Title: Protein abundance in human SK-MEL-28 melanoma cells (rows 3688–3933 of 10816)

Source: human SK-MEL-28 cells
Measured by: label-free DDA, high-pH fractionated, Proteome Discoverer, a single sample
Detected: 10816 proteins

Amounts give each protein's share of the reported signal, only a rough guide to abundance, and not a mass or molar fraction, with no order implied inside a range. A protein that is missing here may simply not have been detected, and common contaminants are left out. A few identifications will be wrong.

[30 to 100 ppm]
Gene	Description
AK6	Adenylate kinase isoenzyme 6
AKAP10	A-kinase anchor protein 10, mitochondrial
ANAPC2	Anaphase-promoting complex subunit 2
ANKRD54	Ankyrin repeat domain-containing protein 54
ANO10	Anoctamin-10
ASAP2	Arf-GAP with SH3 domain, ANK repeat and PH domain-containing protein 2
ASXL1	Polycomb group protein ASXL1
ATP6V0D2	V-type proton ATPase subunit d 2
B3GAT3	Galactosylgalactosylxylosylprotein 3-beta-glucuronosyltransferase 3
CCNA2	Cyclin-A2
CCZ1B	Vacuolar fusion protein CCZ1 homolog B
CD320	CD320 antigen
CD99	CD99 antigen
CDC23	Cell division cycle protein 23 homolog
CHD2	Chromodomain-helicase-DNA-binding protein 2
CHMP2B	Charged multivesicular body protein 2b
CHMP4A	Charged multivesicular body protein 4a
COMMD3	COMM domain-containing protein 3
CRYBG1	Beta/gamma crystallin domain-containing protein 1
CTSK	Cathepsin K
CYHR1	Cysteine and histidine-rich protein 1
CYTH3	Cytohesin-3
DAXX	Death domain-associated protein 6
DCP1A	mRNA-decapping enzyme 1A
DERL1	Derlin-1
DONSON	Protein downstream neighbor of Son
EIF4E2	Eukaryotic translation initiation factor 4E type 2
EMC3	ER membrane protein complex subunit 3
EXOSC2	Exosome complex component RRP4
FANCD2	Fanconi anemia group D2 protein
FN3K	Fructosamine-3-kinase
FOXP4	Forkhead box protein P4
GPATCH8	G patch domain-containing protein 8
GTPBP10	GTP-binding protein 10
HEATR3	HEAT repeat-containing protein 3
IDI1	Isopentenyl-diphosphate Delta-isomerase 1
IRF2BPL	Probable E3 ubiquitin-protein ligase IRF2BPL
KIAA1217	Sickle tail protein homolog
LPCAT2	Lysophosphatidylcholine acyltransferase 2
LUC7L	Putative RNA-binding protein Luc7-like 1
LYPLAL1	Lysophospholipase-like protein 1
MAEA	E3 ubiquitin-protein transferase MAEA
MAK16	Protein MAK16 homolog
MAPK14	Mitogen-activated protein kinase 14
METTL9	Protein-L-histidine N-pros-methyltransferase
MPI	Mannose-6-phosphate isomerase
MRFAP1L2	MORF4 family associated protein 1 like 2
MRRF	Ribosome-recycling factor, mitochondrial
MTHFS	5-formyltetrahydrofolate cyclo-ligase
NMI	N-myc-interactor
NOL11	Nucleolar protein 11
NPM3	Nucleoplasmin-3
NSUN5	28S rRNA (cytosine-C(5))-methyltransferase
NUDT16	U8 snoRNA-decapping enzyme
NUSAP1	Nucleolar and spindle-associated protein 1
ORC3	Origin recognition complex subunit 3
PHRF1	PHD and RING finger domain-containing protein 1
PIH1D1	PIH1 domain-containing protein 1
PIK3AP1	Phosphoinositide 3-kinase adapter protein 1
PLAUR	Urokinase plasminogen activator surface receptor
POLA2	DNA polymerase alpha subunit B
PROCR	Endothelial protein C receptor
PRPSAP1	Phosphoribosyl pyrophosphate synthase-associated protein 1
PTGR3	Prostaglandin reductase 3
RAB11B	Ras-related protein Rab-11B
RALBP1	RalA-binding protein 1
RBFOX2	RNA binding protein fox-1 homolog 2
RER1	Protein RER1
RP2	Protein XRP2
SBNO1	Protein strawberry notch homolog 1
SETDB1	Histone-lysine N-methyltransferase SETDB1
SGCD	Delta-sarcoglycan
SHFL	Shiftless antiviral inhibitor of ribosomal frameshifting protein
SMAP2	Stromal membrane-associated protein 2
SNRPE	Small nuclear ribonucleoprotein E
TAP1	Antigen peptide transporter 1
TAPBP	Tapasin
TASOR2	Protein TASOR 2
TBC1D16	TBC1 domain family member 16
TIGAR	Fructose-2,6-bisphosphatase TIGAR
TIMP3	Metalloproteinase inhibitor 3
TOMM20	Mitochondrial import receptor subunit TOM20 homolog
TOMM22	Mitochondrial import receptor subunit TOM22 homolog
TRAPPC12	Trafficking protein particle complex subunit 12
TRIM11	E3 ubiquitin-protein ligase TRIM11
TTC19	Tetratricopeptide repeat protein 19, mitochondrial
UBQLN4	Ubiquilin-4
UFSP2	Ufm1-specific protease 2
USP32	Ubiquitin carboxyl-terminal hydrolase 32
VGF	Neurosecretory protein VGF
XPO6	Exportin-6

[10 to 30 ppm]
Gene name	Description
ACADS	Short-chain specific acyl-CoA dehydrogenase, mitochondrial
ACSF3	Malonate--CoA ligase ACSF3, mitochondrial
ACTR8	Actin-related protein 8
ACYP1	Acylphosphatase-1
AFF4	AF4/FMR2 family member 4
AKT1S1	Proline-rich AKT1 substrate 1
AKT2	RAC-beta serine/threonine-protein kinase
ALS2	Alsin
ANO6	Anoctamin-6
AP2S1	AP-2 complex subunit sigma
APAF1	Apoptotic protease-activating factor 1
APC	Adenomatous polyposis coli protein
ARHGEF18	Rho guanine nucleotide exchange factor 18
BCKDK	Branched-chain alpha-ketoacid dehydrogenase kinase
BRD3	Bromodomain-containing protein 3
CABIN1	Calcineurin-binding protein cabin-1
CCDC90B	Coiled-coil domain-containing protein 90B, mitochondrial
CGN	Cingulin
CHAF1A	Chromatin assembly factor 1 subunit A
CHMP6	Charged multivesicular body protein 6
CLSPN	Claspin
COG8	Conserved oligomeric Golgi complex subunit 8
COQ9	Ubiquinone biosynthesis protein COQ9, mitochondrial
COX7A2L	Cytochrome c oxidase subunit 7A2-like, mitochondrial
CUL7	Cullin-7
DAAM2	Disheveled-associated activator of morphogenesis 2
DCTN6	Dynactin subunit 6
DCXR	L-xylulose reductase
DPF2	Zinc finger protein ubi-d4
DR1	Protein Dr1
DUSP12	Dual specificity protein phosphatase 12
EBP	3-beta-hydroxysteroid-Delta(8),Delta(7)-isomerase
ECD	Protein ecdysoneless homolog
ECI1	Enoyl-CoA delta isomerase 1, mitochondrial
ECT2	Protein ECT2
ENTPD1	Ectonucleoside triphosphate diphosphohydrolase 1
ERCC3	General transcription and DNA repair factor IIH helicase/translocase subunit XPB
ERCC5	DNA excision repair protein ERCC-5
EXT2	Exostosin-2
FLAD1	FAD synthase
FNBP1	Formin-binding protein 1
FRG1	Protein FRG1
GFM2	Ribosome-releasing factor 2, mitochondrial
GPATCH1	G patch domain-containing protein 1
GPRIN1	G protein-regulated inducer of neurite outgrowth 1
HJURP	Holliday junction recognition protein
HPS3	BLOC-2 complex member HPS3
HSPBAP1	HSPB1-associated protein 1
IFI35	Interferon-induced 35 kDa protein
INF2	Inverted formin-2
INTS11	Integrator complex subunit 11
INTS12	Integrator complex subunit 12
ISY1	Pre-mRNA-splicing factor ISY1 homolog
IVNS1ABP	Influenza virus NS1A-binding protein
KDM2A	Lysine-specific demethylase 2A
KDM3A	Lysine-specific demethylase 3A
KDM5C	Lysine-specific demethylase 5C
KIF14	Kinesin-like protein KIF14
MAD2L1	Mitotic spindle assembly checkpoint protein MAD2A
MAN2A2	Alpha-mannosidase 2x
MARCKSL1	MARCKS-related protein
MBD1	Methyl-CpG-binding domain protein 1
MED13	Mediator of RNA polymerase II transcription subunit 13
MED23	Mediator of RNA polymerase II transcription subunit 23
MNAT1	CDK-activating kinase assembly factor MAT1
MON2	Protein MON2 homolog
MRPS10	Small ribosomal subunit protein uS10m
MRPS17	Small ribosomal subunit protein uS17m
MTX3	Metaxin-3
MYL9	Myosin regulatory light polypeptide 9
NAA30	N-alpha-acetyltransferase 30
NAB2	NGFI-A-binding protein 2
NACC1	Nucleus accumbens-associated protein 1
NAGPA	N-acetylglucosamine-1-phosphodiester alpha-N-acetylglucosaminidase
NAV1	Neuron navigator 1
NCOA4	Nuclear receptor coactivator 4
NDC1	Nucleoporin NDC1
NDUFB11	NADH dehydrogenase [ubiquinone] 1 beta subcomplex subunit 11, mitochondrial
NFXL1	NF-X1-type zinc finger protein NFXL1
NOP10	H/ACA ribonucleoprotein complex subunit 3
NUF2	Kinetochore protein Nuf2
OS9	Protein OS-9
OSGEPL1	tRNA N6-adenosine threonylcarbamoyltransferase, mitochondrial
P3H2	Prolyl 3-hydroxylase 2
PAAF1	Proteasomal ATPase-associated factor 1
PACSIN3	Protein kinase C and casein kinase substrate in neurons protein 3
PAK1	Serine/threonine-protein kinase PAK 1
PARD3	Partitioning defective 3 homolog
PAXX	Protein PAXX
PDE8A	High affinity cAMP-specific and IBMX-insensitive 3',5'-cyclic phosphodiesterase 8A
PHLDB1	Pleckstrin homology-like domain family B member 1
PLGRKT	Plasminogen receptor (KT)
PLP2	Proteolipid protein 2
PPIE	Peptidyl-prolyl cis-trans isomerase E
PPIL3	Peptidyl-prolyl cis-trans isomerase-like 3
PPP4R3A	Serine/threonine-protein phosphatase 4 regulatory subunit 3A
PRDM2	PR domain zinc finger protein 2
PRKAR2B	cAMP-dependent protein kinase type II-beta regulatory subunit
PRMT7	Protein arginine N-methyltransferase 7
PTPRJ	Receptor-type tyrosine-protein phosphatase eta
RAB12	Ras-related protein Rab-12
RAB43	Ras-related protein Rab-43
RASSF8	Ras association domain-containing protein 8
RB1CC1	RB1-inducible coiled-coil protein 1
RNGTT	mRNA-capping enzyme
RSF1	Remodeling and spacing factor 1
RTN3	Reticulon-3
SAMD4A	Protein Smaug homolog 1
SAP30L	Histone deacetylase complex subunit SAP30L
SARM1	NAD(+) hydrolase SARM1
SENP3	Sentrin-specific protease 3
SETD3	Actin-histidine N-methyltransferase
SHCBP1	SHC SH2 domain-binding protein 1
SIK3	Serine/threonine-protein kinase SIK3
SLC25A22	Mitochondrial glutamate carrier 1
SLFN5	Schlafen family member 5
SMARCA1	SWI/SNF-related matrix-associated actin-dependent regulator of chromatin subfamily A member 1
SMARCA2	SWI/SNF-related matrix-associated actin-dependent regulator of chromatin subfamily A member 2
SORBS3	Vinexin
SPCS3	Signal peptidase complex subunit 3
SPG21	Maspardin
SSH1	Protein phosphatase Slingshot homolog 1
STAG1	Cohesin subunit SA-1
STAT6	Signal transducer and activator of transcription 6
STK38	Serine/threonine-protein kinase 38
STX16	Syntaxin-16
SYNJ1	Synaptojanin-1
TBC1D24	TBC1 domain family member 24
TENT4B	Terminal nucleotidyltransferase 4B
THG1L	Probable tRNA(His) guanylyltransferase
TMEM165	Putative divalent cation/proton antiporter TMEM165
TMEM205	Transmembrane protein 205
TMEM209	Transmembrane protein 209
TOR1B	Torsin-1B
TRIM21	E3 ubiquitin-protein ligase TRIM21
TRIM24	Transcription intermediary factor 1-alpha
TRIM26	Tripartite motif-containing protein 26
TSEN34	tRNA-splicing endonuclease subunit Sen34
TTC17	Tetratricopeptide repeat protein 17
TTC38	Tetratricopeptide repeat protein 38
UBE2V2	Ubiquitin-conjugating enzyme E2 variant 2
USP1	Ubiquitin carboxyl-terminal hydrolase 1
USP16	Ubiquitin carboxyl-terminal hydrolase 16
UTP3	Something about silencing protein 10
VPS13A	Intermembrane lipid transfer protein VPS13A
VPS50	Syndetin
WASHC3	WASH complex subunit 3
WBP2	WW domain-binding protein 2
WDR47	WD repeat-containing protein 47
WFS1	Wolframin
WRAP53	Telomerase Cajal body protein 1
YIPF3	Protein YIPF3
ZFPL1	Zinc finger protein-like 1
ZFYVE26	Zinc finger FYVE domain-containing protein 26
ZNF148	Zinc finger protein 148